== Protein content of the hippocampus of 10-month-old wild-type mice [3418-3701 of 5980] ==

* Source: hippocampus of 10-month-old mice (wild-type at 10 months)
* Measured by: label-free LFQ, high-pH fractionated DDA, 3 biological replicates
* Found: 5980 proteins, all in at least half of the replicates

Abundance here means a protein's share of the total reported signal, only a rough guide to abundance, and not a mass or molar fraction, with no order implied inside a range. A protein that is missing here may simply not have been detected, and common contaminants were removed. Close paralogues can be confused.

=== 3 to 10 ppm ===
* Phospholipase ABHD3 (Abhd3) [Q91ZH7]
* Acyl-CoA dehydrogenase family member 11 (Acad11) [Q80XL6]
* Angiotensin-converting enzyme (Ace) [P09470]
* Acetylcholinesterase (Ache) [P21836]
* Acyl-coenzyme A thioesterase 2, mitochondrial (Acot2) [Q9QYR9]
* Activity-dependent neuroprotector homeobox protein (Adnp) [Q9Z103]
* Protein argonaute-1 (Ago1) [Q8CJG1]
* 1-acyl-sn-glycerol-3-phosphate acyltransferase alpha (Agpat1) [O35083]
* Ankyrin repeat and MYND domain-containing protein 2 (Ankmy2) [Q3TPE9]
* AP-3 complex subunit sigma-2 (Ap3s2) [Q8BSZ2]
* ADP-ribosylation factor GTPase-activating protein 2 (Arfgap2) [Q99K28]
* Arfaptin-1 (Arfip1) [G5E8V9]
* AT-rich interactive domain-containing protein 1A (Arid1a) [A2BH40]
* Armadillo repeat-containing X-linked protein 3 (Armcx3) [Q8BHS6]
* Arpin (Arpin) [Q9D0A3]
* Arylsulfatase A (Arsa) [P50428]
* Splicing regulator ARVCF (Arvcf) [P98203]
* Aspartyl/asparaginyl beta-hydroxylase (Asph) [Q8BSY0]
* Autophagy-related protein 16-1 (Atg16l1) [Q8C0J2]
* V-type proton ATPase 116 kDa subunit a 2 (Atp6v0a2) [P15920]
* Basal cell adhesion molecule (Bcam) [Q9R069]
* B-cell receptor-associated protein 29 (Bcap29) [Q61334]
* Beclin-1 (Becn1) [O88597]
* Bridge-like lipid transfer protein family member 1 (Bltp1) [A2AAE1]
* BolA-like protein 2 (Bola2) [Q8BGS2]
* Bisphosphoglycerate mutase (Bpgm) [P15327]
* Voltage-dependent L-type calcium channel subunit beta-2 (Cacnb2) [Q8CC27]
* Guided entry of tail-anchored proteins factor CAMLG (Camlg) [P49070]
* Probable cysteine--tRNA ligase, mitochondrial (Cars2) [Q8BYM8]
* Coiled-coil domain-containing protein 90B, mitochondrial (Ccdc90b) [Q8C3X2]
* CD151 antigen (Cd151) [O35566]
* ADP-ribosyl cyclase/cyclic ADP-ribose hydrolase 1 (Cd38) [P56528]
* Cadherin-10 (Cdh10) [P70408]
* Cell death-inducing p53-target protein 1 (Cdip1) [Q9DB75]
* CUGBP Elav-like family member 4 (Celf4) [Q7TSY6]
* Choline/ethanolamine kinase (Chkb) [O55229]
* Charged multivesicular body protein 1a (Chmp1a) [Q921W0]
* Muscarinic acetylcholine receptor M1 (Chrm1) [P12657]
* CDGSH iron-sulfur domain-containing protein 3, mitochondrial (Cisd3) [B1AR13]
* C-type lectin domain family 2 member L (Clec2l) [P0C7M9]
* ATP-dependent clpX-like chaperone, mitochondrial (Clpx) [Q9JHS4]
* Clavesin-2 (Clvs2) [Q8BG92]
* Cap-specific mRNA (nucleoside-2'-O-)-methyltransferase 1 (Cmtr1) [Q9DBC3]
* Metal transporter CNNM1 (Cnnm1) [Q0GA42]
* Metal transporter CNNM2 (Cnnm2) [Q3TWN3]
* CCR4-NOT transcription complex subunit 9 (Cnot9) [Q9JKY0]
* Collagen alpha-1(I) chain (Col1a1) [P11087]
* COMM domain-containing protein 2 (Commd2) [Q8BXC6]
* Carboxypeptidase D (Cpd) [O89001]
* Serine/threonine-protein phosphatase CPPED1 (Cpped1) [Q8BFS6]
* Cleavage and polyadenylation specificity factor subunit 7 (Cpsf7) [Q8BTV2]
* Peroxisomal carnitine O-octanoyltransferase (Crot) [Q9DC50]
* Protein CutA (Cuta) [Q9CQ89]
* Cytoglobin (Cygb) [Q9CX80]
* DDB1- and CUL4-associated factor 7 (Dcaf7) [P61963]
* Dynactin subunit 6 (Dctn6) [Q9WUB4]
* L-xylulose reductase (Dcxr) [Q91X52]
* Phospholipase DDHD1 (Ddhd1) [Q80YA3]
* Diacylglycerol kinase delta (Dgkd) [E9PUQ8]
* Dehydrogenase/reductase SDR family member 7 (Dhrs7) [Q9CXR1]
* Protein diaphanous homolog 1 (Diaph1) [O08808]
* DIS3-like exonuclease 2 (Dis3l2) [Q8CI75]
* DnaJ homolog subfamily B member 5 (Dnajb5) [O89114]
* DnaJ homolog subfamily C member 3 (Dnajc3) [Q91YW3]
* Dynein axonemal light chain 1 (Dnal1) [Q05A62]
* Double zinc ribbon and ankyrin repeat-containing protein 1 (Dzank1) [Q8C008]
* 3-beta-hydroxysteroid-Delta(8),Delta(7)-isomerase (Ebp) [P70245]
* EGF-like repeat and discoidin I-like domain-containing protein 3 (Edil3) [O35474]
* Selenocysteine-specific elongation factor (Eefsec) [Q9JHW4]
* Translation initiation factor eIF2B subunit alpha (Eif2b1) [Q99LC8]
* Translation initiation factor eIF2B subunit beta (Eif2b2) [Q99LD9]
* Echinoderm microtubule-associated protein-like 1 (Eml1) [Q05BC3]
* Protein 4.1 (Epb41) [P48193]
* FAS-associated factor 1 (Faf1) [P54731]
* Soluble lamin-associated protein of 75 kDa (Fam169a) [Q5XG69]
* Protein FAM241B (Fam241b) [Q9D882]
* Protein FAM91A1 (Fam91a1) [Q3UVG3]
* FAST kinase domain-containing protein 5, mitochondrial (Fastkd5) [Q7TMV3]
* RNA 2'-O-methyltransferase FBLL1 (Fbll1) [Q80WS3]
* F-box only protein 6 (Fbxo6) [Q9QZN4]
* Leucine-rich repeat transmembrane protein FLRT2 (Flrt2) [Q8BLU0]
* Formin-binding protein 1-like (Fnbp1l) [Q8K012]
* Gamma-aminobutyric acid receptor subunit alpha-2 (Gabra2) [P26048]
* Glycine amidinotransferase, mitochondrial (Gatm) [Q9D964]
* Gem-associated protein 5 (Gemin5) [Q8BX17]
* Glutamine--fructose-6-phosphate aminotransferase [isomerizing] 1 (Gfpt1) [P47856]
* ADP-ribosylation factor-binding protein GGA2 (Gga2) [Q6P5E6]
* Gap junction beta-6 protein (Gjb6) [P70689]
* Bcl-2-like protein 2 (Gm20521) [D3Z5F7]
* Golgin subfamily A member 2 (Golga2) [Q921M4]
* Golgin subfamily A member 7B (GOLGA7B) [Q9D428]
* G-protein-signaling modulator 1 (Gpsm1) [Q6IR34]
* Glutamate receptor (Gria4) [C9K0Y7]
* Glutamate receptor ionotropic, delta-1 (Grid1) [Q61627]
* Guanylate cyclase soluble subunit alpha-1 (Gucy1a1) [Q9ERL9]
* 5'-deoxynucleotidase HDDC2 (Hddc2) [Q3SXD3]
* HERV-H LTR-associating protein 1 homolog (Hhla1) [Q3TYV2]
* Protein HID1 (Hid1) [Q8R1F6]
* Histamine N-methyltransferase (Hnmt) [Q91VF2]
* Heterogeneous nuclear ribonucleoprotein H3 (Hnrnph3) [D3YWT1]
* 11-beta-hydroxysteroid dehydrogenase 1 (Hsd11b1) [P50172]
* Heat shock 70 kDa protein 13 (Hspa13) [Q8BM72]
* Serine protease HTRA1 (Htra1) [Q9R118]
* Immunoglobulin superfamily containing leucine-rich repeat protein 2 (Islr2) [Q5RKR3]
* Janus kinase and microtubule interacting protein 2 (Jakmip2) [D3YXK0]
* Jupiter microtubule associated homolog 1 (Jpt1) [P97825]
* Katanin p60 ATPase-containing subunit A-like 1 (Katnal1) [Q8K0T4]
* Voltage-gated potassium channel KCNC1 (Kcnc1) [P15388]
* A-type voltage-gated potassium channel KCND3 (Kcnd3) [Q9Z0V1]
* G protein-activated inward rectifier potassium channel 2 (Kcnj6) [P48542]
* Kinesin-like protein (Kifc3) [E9PWU7]
* Kynurenine--oxoglutarate transaminase 1 (Kyat1) [Q8BTY1]
* Serine beta-lactamase-like protein LACTB, mitochondrial (Lactb) [Q9EP89]
* Lysosome-associated membrane glycoprotein 5 (Lamp5) [Q9D387]
* LIM domain-containing protein 2 (Limd2) [Q8BGB5]
* Lysophospholipid acyltransferase LPCAT4 (Lpcat4) [Q6NVG1]
* Lipopolysaccharide-responsive and beige-like anchor protein (Lrba) [Q9ESE1]
* Leucine-rich repeat-containing protein 73 (Lrrc73) [B2RWC4]
* Protein LSM14 homolog A (Lsm14a) [Q8K2F8]
* U6 snRNA-associated Sm-like protein LSm4 (Lsm4) [Q9QXA5]
* Lysophospholipase-like protein 1 (Lyplal1) [Q3UFF7]
* LysM and putative peptidoglycan-binding domain-containing protein 2 (Lysmd2) [Q9D7V2]
* ADP-ribose glycohydrolase MACROD2 (Macrod2) [Q3UYG8]
* Mitogen-activated protein kinase kinase kinase kinase 3 (Map4k3) [Q99JP0]
* Mitogen-activated protein kinase 9 (Mapk9) [Q9WTU6]
* Megakaryocyte-associated tyrosine-protein kinase (Matk) [P41242]
* Lactadherin (Mfge8) [Q3TDU5]
* Major facilitator superfamily domain-containing protein 4A (Mfsd4a) [Q6PDC8]
* Melanoma inhibitory activity protein 2 (Mia2) [Q91ZV0]
* Ubiquitin carboxyl-terminal hydrolase MINDY-1 (Mindy1) [Q76LS9]
* ER membrane protein complex subunit 5 (Mmgt1) [Q8K273]
* Matrix metalloproteinase-14 (Mmp14) [P53690]
* Multiple PDZ domain protein (Mpdz) [Q8VBX6]
* Methylthioribose-1-phosphate isomerase (Mri1) [Q9CQT1]
* Large ribosomal subunit protein uL10m (Mrpl10) [Q3TBW2]
* Large ribosomal subunit protein uL11m (Mrpl11) [Q9CQF0]
* Large ribosomal subunit protein uL13m (Mrpl13) [Q9D1P0]
* Large ribosomal subunit protein uL15m (Mrpl15) [Q9CPR5]
* Large ribosomal subunit protein bL19m (Mrpl19) [Q9D338]
* Large ribosomal subunit protein uL3m (Mrpl3) [Q99N95]
* Large ribosomal subunit protein mL39 (Mrpl39) [Q9JKF7]
* Large ribosomal subunit protein mL40 (Mrpl40) [Q9Z2Q5]
* Large ribosomal subunit protein mL45 (Mrpl45) [Q9D0Q7]
* Small ribosomal subunit protein bS16m (Mrps16) [Q9CPX7]
* Small ribosomal subunit protein uS2m (Mrps2) [Q924T2]
* Small ribosomal subunit protein mS25 (Mrps25) [Q9D125]
* Small ribosomal subunit protein mS31 (Mrps31) [Q61733]
* Small ribosomal subunit protein mS35 (Mrps35) [Q8BJZ4]
* Small ribosomal subunit protein uS7m (Mrps7) [Q80X85]
* Mevalonate kinase (Mvk) [Q9R008]
* N-alpha-acetyltransferase 10 (Naa10) [Q9QY36]
* N-alpha-acetyltransferase 25, NatB auxiliary subunit (Naa25) [Q8BWZ3]
* SH2/SH3 adapter protein Nck1 (Nck1) [Q99M51]
* Nuclear receptor coactivator 7 (Ncoa7) [Q6DFV7]
* Nuclear receptor corepressor 2 (Ncor2) [Q9WU42]
* Nuclear factor of activated T-cells, cytoplasmic 1 (Nfatc1) [O88942]
* NHL repeat-containing protein 2 (Nhlrc2) [Q8BZW8]
* GTPase NRas (Nras) [P08556]
* Neuropilin-2 (Nrp2) [O35375]
* RNA cytosine C(5)-methyltransferase NSUN2 (Nsun2) [Q1HFZ0]
* 7-methylguanosine phosphate-specific 5'-nucleotidase (Nt5c3b) [Q3UFY7]
* ADP-sugar pyrophosphatase (Nudt5) [Q9JKX6]
* Nuclear pore membrane glycoprotein 210 (Nup210) [Q9QY81]
* Nucleoporin NUP35 (Nup35) [Q8R4R6]
* Nuclear pore glycoprotein p62 (Nup62) [Q63850]
* Protein odr-4 homolog (Odr4) [Q4PJX1]
* Opioid growth factor receptor (Ogfr) [Q99PG2]
* Oligophrenin-1 (Ophn1) [Q99J31]
* Oxysterol-binding protein-related protein 11 (Osbpl11) [Q8CI95]
* Mitochondrial inner membrane protein OXA1L (Oxa1l) [Q8BGA9]
* Phosphofurin acidic cluster sorting protein 2 (Pacs2) [Q3V3Q7]
* Serine/threonine-protein kinase PAK 5 (Pak5) [Q8C015]
* 4'-phosphopantetheine phosphatase (Pank4) [Q80YV4]
* Protein mono-ADP-ribosyltransferase PARP14 (Parp14) [Q2EMV9]
* Protocadherin gamma A8 (Pcdhga8) [Q91XY0]
* Pericentriolar material 1 protein (Pcm1) [Q9R0L6]
* 2',5'-phosphodiesterase 12 (Pde12) [Q3TIU4]
* 3',5'-cyclic-AMP phosphodiesterase 4A (Pde4a) [O89084]
* Peroxisomal biogenesis factor 19 (Pex19) [Q8VCI5]
* Phosphorylase b kinase regulatory subunit alpha, skeletal muscle isoform (Phka1) [P18826]
* Phosphorylase b kinase regulatory subunit beta (Phkb) [Q7TSH2]
* GPI-anchor transamidase (Pigk) [Q9CXY9]
* GPI-anchor transamidase component PIGT (Pigt) [Q8BXQ2]
* Type 1 phosphatidylinositol 4,5-bisphosphate 4-phosphatase (Pip4p1) [Q3TWL2]
* Pleckstrin homology domain containing, family A member 5 (Plekha5) [E9Q6H8]
* Pinin (Pnn) [O35691]
* Polymerase delta-interacting protein 3 (Poldip3) [Q8BG81]
* DNA-directed RNA polymerase II subunit RPB2 (Polr2b) [Q8CFI7]
* DNA-directed RNA polymerases I, II, and III subunit RPABC3 (Polr2h) [Q923G2]
* Protein O-linked-mannose beta-1,4-N-acetylglucosaminyltransferase 2 (Pomgnt2) [Q8BW41]
* Amidophosphoribosyltransferase (Ppat) [Q8CIH9]
* Protein phosphatase 1B (Ppm1b) [P36993]
* E3 ubiquitin-protein ligase PPP1R11 (Ppp1r11) [Q8K1L5]
* Protein phosphatase 1 regulatory inhibitor subunit 16B (Ppp1r16b) [Q8VHQ3]
* Serine/threonine-protein phosphatase 2A 55 kDa regulatory subunit B gamma isoform (Ppp2r2c) [Q8BG02]
* Serine/threonine-protein phosphatase 2A 55 kDa regulatory subunit B delta isoform (Ppp2r2d) [Q925E7]
* Serine/threonine-protein phosphatase 4 catalytic subunit (Ppp4c) [P97470]
* Serine/threonine-protein phosphatase 6 regulatory subunit 1 (Ppp6r1) [Q7TSI3]
* 5'-AMP-activated protein kinase subunit beta-2 (Prkab2) [Q6PAM0]
* Proteasome activator complex subunit 3 (Psme3) [P61290]
* Phosphatidylserine synthase 1 (Ptdss1) [Q99LH2]
* Phosphatidylinositol 3,4,5-trisphosphate 3-phosphatase and dual-specificity protein phosphatase PTEN (Pten) [O08586]
* Prostaglandin reductase 2 (Ptgr2) [Q8VDQ1]
* Tyrosine-protein phosphatase non-receptor type 3 (Ptpn3) [A2ALK8]
* Receptor-type tyrosine-protein phosphatase F (Ptprf) [A2A8L5]
* Receptor-type tyrosine-protein phosphatase gamma (Ptprg) [Q05909]
* Receptor-type tyrosine-protein phosphatase eta (Ptprj) [Q64455]
* Putative peptidyl-tRNA hydrolase PTRHD1 (Ptrhd1) [D3Z4S3]
* Ras-related protein Rab-22A (Rab22a) [P35285]
* RalA-binding protein 1 (Ralbp1) [Q62172]
* Probable arginine--tRNA ligase, mitochondrial (Rars2) [Q3U186]
* RNA-binding protein 12B-B (Rbm12b2) [Q66JV4]
* Calcipressin-1 (Rcan1) [Q9JHG6]
* Reelin (Reln) [Q60841]
* Oligoribonuclease, mitochondrial (Rexo2) [Q78KL9]
* Regulator of G-protein signaling 10 (Rgs10) [Q9CQE5]
* RILP-like protein 1 (Rilpl1) [Q9JJC6]
* Regulating synaptic membrane exocytosis protein 2 (Rims2) [Q9EQZ7]
* Regulator of microtubule dynamics protein 1 (Rmdn1) [Q9DCV4]
* RNA-binding protein with serine-rich domain 1 (Rnps1) [Q99M28]
* Protein XRP2 (Rp2) [Q9EPK2]
* Large ribosomal subunit protein eL39 (Rpl39) [P62892]
* Ras-related protein R-Ras (Rras) [P10833]
* Rhotekin (Rtkn) [Q8C6B2]
* RUN and FYVE domain-containing protein 1 (Rufy1) [Q8BIJ7]
* Store-operated calcium entry-associated regulatory factor (Saraf) [Q8R3Q0]
* U4/U6.U5 tri-snRNP-associated protein 1 (Sart1) [Q9Z315]
* Protein transport protein Sec61 subunit gamma (Sec61g) [P60060]
* Translocation protein SEC63 homolog (Sec63) [Q8VHE0]
* Selenide, water dikinase 2 (Sephs2) [P97364]
* Splicing factor 3B subunit 6 (Sf3b6) [P59708]
* Sphingosine-1-phosphate lyase 1 (Sgpl1) [Q8R0X7]
* Shiftless antiviral inhibitor of ribosomal frameshifting protein homolog (Shfl) [Q8CAK3]
* Superkiller complex protein 2 (Skic2) [Q6NZR5]
* Excitatory amino acid transporter 3 (Slc1a1) [P51906]
* Solute carrier family 23 member 2 (Slc23a2) [Q9EPR4]
* Anion exchange protein 2 (Slc4a2) [P13808]
* Anion exchange protein (Slc4a7) [F8VQC9]
* Guanine nucleotide exchange protein SMCR8 (Smcr8) [Q3UMB5]
* Essential MCU regulator, mitochondrial (Smdt1) [Q9DB10]
* Serine/threonine-protein kinase SMG1 (Smg1) [Q8BKX6]
* NHP2-like protein 1 (Snu13) [Q9D0T1]
* Sorting nexin-17 (Snx17) [Q8BVL3]
* Protein spire homolog 1 (Spire1) [Q52KF3]
* Signal transducer and activator of transcription 1 (Stat1) [P42225]
* STE20-related kinase adapter protein alpha (Strada) [Q3UUJ4]
* Spermatid perinuclear RNA-binding protein (Strbp) [Q91WM1]
* Sin3 histone deacetylase corepressor complex component SDS3 (Suds3) [Q8BR65]
* Sulfite oxidase, mitochondrial (Suox) [Q8R086]
* Synaptojanin-2-binding protein (Synj2bp) [Q9D6K5]
* Synaptotagmin-13 (Syt13) [Q9EQT6]
* Transforming acidic coiled-coil-containing protein 1 (Tacc1) [Q6Y685]
* TBC1 domain family member 5 (Tbc1d5) [Q80XQ2]
* Teneurin-3 (Tenm3) [Q9WTS6]
* Calcineurin B homologous protein 3 (Tesc) [Q9JKL5]
* Testis-expressed protein 2 (Tex2) [Q6ZPJ0]
* Rho guanine nucleotide exchange factor TIAM1 (Tiam1) [Q60610]
* Mitochondrial import inner membrane translocase subunit Tim23 (Timm23) [Q9WTQ8]
* Transmembrane protein 160 (Tmem160) [Q9D938]
* Transmembrane protein 178B (Tmem178b) [M0QWJ9]
* Transmembrane protein 43 (Tmem43) [Q9DBS1]
* Transmembrane protein 9B (Tmem9b) [Q9JJR8]
* Tropomyosin 2, beta (Tpm2) [A2AIM4]
* Transient receptor potential cation channel subfamily M member 7 (Trpm7) [Q923J1]
* Transformation/transcription domain-associated protein (Trrap) [Q80YV3]
* Tumor suppressor candidate 2 (Tusc2) [Q9WVF8]
* Dolichyl-diphosphooligosaccharide--protein glycosyltransferase subunit TUSC3 (Tusc3) [Q8BTV1]
* Ubiquitin-like protein 3 (Ubl3) [Q9Z2M6]
* Ufm1-specific protease 2 (Ufsp2) [Q99K23]
* Netrin receptor UNC5A (Unc5a) [Q8K1S4]
* Regulator of nonsense transcripts 2 (Upf2) [A2AT37]
* URB2 ribosome biogenesis 2 homolog (S. cerevisiae) (Urb2) [E9Q7L1]
* Ubiquitin carboxyl-terminal hydrolase 8 (Usp8) [Q80U87]
* Utrophin (Utrn) [E9Q6R7]
* Vesicle-associated membrane protein 3 (Vamp3) [P63024]
* Vacuolar protein sorting-associated protein 4B (Vps4b) [P46467]
* WD repeat-containing protein 41 (Wdr41) [Q3UDP0]
* WD repeat domain phosphoinositide-interacting protein 4 (Wdr45) [Q91VM3]
* WD repeat-containing protein 91 (Wdr91) [Q7TMQ7]
* Exportin-T (Xpot) [Q9CRT8]
* Y-box-binding protein 1 (Ybx1) [P62960]
* YLP motif-containing protein 1 (Ylpm1) [Q9R0I7]
* ATP-dependent zinc metalloprotease YME1L1 (Yme1l1) [O88967]
* Palmitoyltransferase ZDHHC5 (Zdhhc5) [Q8VDZ4]